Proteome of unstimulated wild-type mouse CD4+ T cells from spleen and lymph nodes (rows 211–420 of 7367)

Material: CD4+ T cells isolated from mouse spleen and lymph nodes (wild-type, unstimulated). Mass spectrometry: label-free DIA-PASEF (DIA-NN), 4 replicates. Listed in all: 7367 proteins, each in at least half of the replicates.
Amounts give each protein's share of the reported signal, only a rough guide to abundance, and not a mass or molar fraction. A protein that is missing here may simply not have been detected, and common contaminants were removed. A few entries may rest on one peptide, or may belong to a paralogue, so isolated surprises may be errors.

Gene name	Description	Abundance (%)
Rcc1	Regulator of chromosome condensation	0.082
Rpl6	Large ribosomal subunit protein eL6	0.082
Set	Protein SET	0.082
Sod2	Superoxide dismutase [Mn], mitochondrial	0.081
Hnrnpc	Heterogeneous nuclear ribonucleoproteins C1/C2	0.081
Pgk1	Phosphoglycerate kinase 1	0.081
Ywhab	14-3-3 protein beta/alpha	0.081
Dbnl	Drebrin-like protein	0.08
Crip1	Cysteine-rich protein 1	0.079
Rab11b	Ras-related protein Rab-11B	0.078
Gpi	Glucose-6-phosphate isomerase	0.077
Ptbp3	Polypyrimidine tract-binding protein 3	0.077
Dek	Protein DEK	0.077
Aldh9a1	4-trimethylaminobutyraldehyde dehydrogenase	0.077
Ywhae	14-3-3 protein epsilon	0.077
Rbmx	RNA-binding motif protein, X chromosome	0.077
Phb2	Prohibitin-2	0.077
Rps19	Small ribosomal subunit protein eS19	0.076
Rpl23	Large ribosomal subunit protein uL14	0.076
Pebp1	Phosphatidylethanolamine-binding protein 1	0.076
Uqcrc1	Cytochrome b-c1 complex subunit 1, mitochondrial	0.076
Rpl18a	Large ribosomal subunit protein eL20	0.075
Khsrp	Far upstream element-binding protein 2	0.074
Rpl10a	Large ribosomal subunit protein uL1	0.074
Hspa1b/Hspa1a	Heat shock 70 kDa protein 1B	0.074
Arpc1b	Actin-related protein 2/3 complex subunit 1B	0.074
Rpsa	Small ribosomal subunit protein uS2	0.073
Gsn	Gelsolin	0.073
Sub1	Activated RNA polymerase II transcriptional coactivator p15	0.073
Cox5b	Cytochrome c oxidase subunit 5B, mitochondrial	0.072
Cct3	T-complex protein 1 subunit gamma	0.072
U2af1	Splicing factor U2AF 35 kDa subunit	0.072
Actn4	Alpha-actinin-4	0.072
Psmb4	Proteasome subunit beta type-4	0.072
Hnrnpa1	Heterogeneous nuclear ribonucleoprotein A1	0.072
Hnrnpab	Heterogeneous nuclear ribonucleoprotein A/B	0.071
Impa1	Inositol monophosphatase 1	0.071
Rpl19	Large ribosomal subunit protein eL19	0.071
Capza1	F-actin-capping protein subunit alpha-1	0.071
Hcls1	Hematopoietic lineage cell-specific protein	0.071
Ywhaq	14-3-3 protein theta	0.07
Cbx3	Chromobox protein homolog 3	0.07
Fbl	rRNA 2'-O-methyltransferase fibrillarin	0.07
Atp2a1	Sarcoplasmic/endoplasmic reticulum calcium ATPase 1	0.07
Ddx39b	Spliceosome RNA helicase Ddx39b	0.07
Tapbp	Tapasin	0.07
Rpl10	Large ribosomal subunit protein uL16	0.07
Trim28	Transcription intermediary factor 1-beta	0.069
Slc25a4	ADP/ATP translocase 1	0.069
Rps21	Small ribosomal subunit protein eS21	0.069
Glud1	Glutamate dehydrogenase 1, mitochondrial	0.069
Lta4h	Leukotriene A-4 hydrolase	0.069
Ptpn6	Tyrosine-protein phosphatase non-receptor type 6	0.068
Tmed9	Transmembrane emp24 domain-containing protein 9	0.068
Chmp4b	Charged multivesicular body protein 4b	0.068
Nop56	Nucleolar protein 56	0.068
Serbp1	SERPINE1 mRNA-binding protein 1	0.068
Rps26	Small ribosomal subunit protein eS26	0.068
Nt5c	5'(3')-deoxyribonucleotidase, cytosolic type	0.068
Cox4i1	Cytochrome c oxidase subunit 4 isoform 1, mitochondrial	0.067
Gnai2	Guanine nucleotide-binding protein G(i) subunit alpha-2	0.067
Srsf5	Serine/arginine-rich splicing factor 5	0.067
Prdx2	Peroxiredoxin-2	0.066
Raly	RNA-binding protein Raly	0.066
Ndufa4	Cytochrome c oxidase subunit NDUFA4	0.066
Idh3a	Isocitrate dehydrogenase [NAD] subunit alpha, mitochondrial	0.065
Snrpd1	Small nuclear ribonucleoprotein Sm D1	0.065
Atp5if1	ATPase inhibitor, mitochondrial	0.065
Alyref	THO complex subunit 4	0.065
Kpnb1	Importin subunit beta-1	0.065
Ccdc9	Coiled-coil domain-containing protein 9	0.065
H2-D1	H-2 class I histocompatibility antigen, D-B alpha chain	0.065
Oxct1	Succinyl-CoA:3-ketoacid coenzyme A transferase 1, mitochondrial	0.065
Rps5	Small ribosomal subunit protein uS7	0.065
Tufm	Elongation factor Tu, mitochondrial	0.064
Cybc1	Cytochrome b-245 chaperone 1	0.064
Vasp	Vasodilator-stimulated phosphoprotein	0.064
Eef1g	Elongation factor 1-gamma	0.064
Snu13	NHP2-like protein 1	0.064
Eif2s3x	Eukaryotic translation initiation factor 2 subunit 3, X-linked	0.064
Snrpa1	U2 small nuclear ribonucleoprotein A'	0.064
Sec11a	Signal peptidase complex catalytic subunit SEC11A	0.064
Hsp90b1	Endoplasmin	0.064
Tardbp	TAR DNA-binding protein 43	0.064
Atic	Bifunctional purine biosynthesis protein ATIC	0.064
Ptprc	Receptor-type tyrosine-protein phosphatase C	0.063
Fkbp1a	Peptidyl-prolyl cis-trans isomerase FKBP1A	0.063
St13	Hsc70-interacting protein	0.063
Rpl5	Large ribosomal subunit protein uL18	0.063
Rab33b	Ras-related protein Rab-33B	0.063
Tcp1	T-complex protein 1 subunit alpha	0.063
Lck	Proto-oncogene tyrosine-protein kinase LCK	0.063
Stk4	Serine/threonine-protein kinase 4	0.062
Ptprcap	Protein tyrosine phosphatase receptor type C-associated protein	0.062
Cd5	T-cell surface glycoprotein CD5	0.062
Sh3kbp1	SH3 domain-containing kinase-binding protein 1	0.062
Eif4a1	Eukaryotic initiation factor 4A-I	0.061
Cct7	T-complex protein 1 subunit eta	0.061
Ubtf	Nucleolar transcription factor 1	0.061
Capn1	Calpain-1 catalytic subunit	0.061
Hadhb	Trifunctional enzyme subunit beta, mitochondrial	0.061
Atp5f1d	ATP synthase F(1) complex subunit delta, mitochondrial	0.061
Cbr1	Carbonyl reductase [NADPH] 1	0.061
Api5	Apoptosis inhibitor 5	0.061
Uqcrc2	Cytochrome b-c1 complex subunit 2, mitochondrial	0.061
Esd	S-formylglutathione hydrolase	0.061
Slc25a3	Solute carrier family 25 member 3	0.061
Top2b	DNA topoisomerase 2-beta	0.06
Rpl4	Large ribosomal subunit protein uL4	0.06
Pa2g4	Proliferation-associated protein 2G4	0.059
Rpl36	Large ribosomal subunit protein eL36	0.059
Coro1b	Coronin-1B	0.059
Dnaja2	DnaJ homolog subfamily A member 2	0.059
Ube2v2	Ubiquitin-conjugating enzyme E2 variant 2	0.059
Fus	RNA-binding protein FUS	0.059
Ldhb	L-lactate dehydrogenase B chain	0.058
Eif3c	Eukaryotic translation initiation factor 3 subunit C	0.058
Rpl14	Large ribosomal subunit protein eL14	0.058
Fubp1	Far upstream element-binding protein 1	0.058
Vcp	Transitional endoplasmic reticulum ATPase	0.058
Psma4	Proteasome subunit alpha type-4	0.058
Bin2	Bridging integrator 2	0.058
Atp5pb	ATP synthase peripheral stalk subunit b, mitochondrial	0.058
Sf3a1	Splicing factor 3A subunit 1	0.058
Sumo1	Small ubiquitin-related modifier 1	0.057
Phb1	Prohibitin 1	0.057
Phgdh	D-3-phosphoglycerate dehydrogenase	0.057
Got2	Aspartate aminotransferase, mitochondrial	0.057
Mybbp1a	Myb-binding protein 1A	0.057
Thrap3	Thyroid hormone receptor-associated protein 3	0.057
Slc25a12	Electrogenic aspartate/glutamate antiporter SLC25A12, mitochondrial	0.057
Cox5a	Cytochrome c oxidase subunit 5A, mitochondrial	0.057
Ube2d3	Ubiquitin-conjugating enzyme E2 D3	0.057
Gdi2	Rab GDP dissociation inhibitor beta	0.057
Hnrnpul2	Heterogeneous nuclear ribonucleoprotein U-like protein 2	0.057
Hadha	Trifunctional enzyme subunit alpha, mitochondrial	0.056
Rps28	Small ribosomal subunit protein eS28	0.056
S100a6	Protein S100-A6	0.056
Rpl13a	Large ribosomal subunit protein uL13	0.055
Snrpd3	Small nuclear ribonucleoprotein Sm D3	0.055
Septin9	Septin-9	0.055
Atp2a2	Sarcoplasmic/endoplasmic reticulum calcium ATPase 2	0.055
Snrpd2	Small nuclear ribonucleoprotein Sm D2	0.055
Lmnb2	Lamin-B2	0.055
Cct6a	T-complex protein 1 subunit zeta	0.055
Rhoa	Transforming protein RhoA	0.054
Rhog	Rho-related GTP-binding protein RhoG	0.054
Myl9	Myosin regulatory light polypeptide 9	0.054
Cd247	T-cell surface glycoprotein CD3 zeta chain	0.054
Ddt	D-dopachrome decarboxylase	0.054
Prpf8	Pre-mRNA-processing-splicing factor 8	0.054
Apex1	DNA repair nuclease/redox regulator APEX1	0.053
Luc7l2	Putative RNA-binding protein Luc7-like 2	0.053
Snrpb	Small nuclear ribonucleoprotein-associated protein B	0.053
Hspa9	Stress-70 protein, mitochondrial	0.053
Tpi1	Triosephosphate isomerase	0.053
Pdha1	Pyruvate dehydrogenase E1 component subunit alpha, somatic form, mitochondrial	0.053
Rab5c	Ras-related protein Rab-5C	0.053
Pgd	6-phosphogluconate dehydrogenase, decarboxylating	0.053
Arpc3	Actin-related protein 2/3 complex subunit 3	0.053
Dkc1	H/ACA ribonucleoprotein complex subunit DKC1	0.052
Spn	Leukosialin	0.052
Psma7	Proteasome subunit alpha type-7	0.052
Snrnp70	U1 small nuclear ribonucleoprotein 70 kDa	0.052
Erh	Enhancer of rudimentary homolog	0.052
Eif5a	Eukaryotic translation initiation factor 5A-1	0.052
Srrt	Serrate RNA effector molecule homolog	0.052
Atp2a3	Sarcoplasmic/endoplasmic reticulum calcium ATPase 3	0.052
Rbm3	RNA-binding protein 3	0.052
Cbx1	Chromobox protein homolog 1	0.052
Tmsb10	Thymosin beta-10	0.051
Arf5	ADP-ribosylation factor 5	0.051
Prdx6	Peroxiredoxin-6	0.051
Hint1	Adenosine 5'-monophosphoramidase HINT1	0.051
Parp1	Poly [ADP-ribose] polymerase 1	0.051
Sf3b2	Splicing factor 3B subunit 2	0.051
Rpl21	Large ribosomal subunit protein eL21	0.051
Col4a1	Collagen alpha-1(IV) chain	0.05
Ddx21	Nucleolar RNA helicase 2	0.05
Rpl37a	Large ribosomal subunit protein eL43	0.05
Psmb9	Proteasome subunit beta type-9	0.05
Stat1	Signal transducer and activator of transcription 1	0.05
Sdha	Succinate dehydrogenase [ubiquinone] flavoprotein subunit, mitochondrial	0.05
Matr3	Matrin-3	0.05
Pnn	Pinin	0.05
Pdia4	Protein disulfide-isomerase A4	0.05
Pdlim1	PDZ and LIM domain protein 1	0.05
Prg2	Bone marrow proteoglycan	0.05
Cct5	T-complex protein 1 subunit epsilon	0.049
Naca	Nascent polypeptide-associated complex subunit alpha, muscle-specific form	0.049
Rps16	Small ribosomal subunit protein uS9	0.049
Stip1	Stress-induced-phosphoprotein 1	0.049
Dhx15	ATP-dependent RNA helicase DHX15	0.049
Prkacb	cAMP-dependent protein kinase catalytic subunit beta	0.049
Eftud2	116 kDa U5 small nuclear ribonucleoprotein component	0.049
Cdc42	Cell division control protein 42 homolog	0.049
Psmb10	Proteasome subunit beta type-10	0.049
Nucks1	Nuclear ubiquitous casein and cyclin-dependent kinase substrate 1	0.049
Ruvbl1	RuvB-like 1	0.049
Arhgap45	Rho GTPase-activating protein 45	0.049
Hmga1	High mobility group protein HMG-I/HMG-Y	0.048
Arhgap1	Rho GTPase-activating protein 1	0.048
Tcea1	Transcription elongation factor A protein 1	0.048
H2bc21	Histone H2B type 2-E	0.048
Rpn1	Dolichyl-diphosphooligosaccharide--protein glycosyltransferase subunit 1	0.048
Got1	Aspartate aminotransferase, cytoplasmic	0.048
Dcps	m7GpppX diphosphatase	0.048
Bub3	Mitotic checkpoint protein BUB3	0.048
Sptbn1	Spectrin beta chain, non-erythrocytic 1	0.048
Septin7	Septin-7	0.048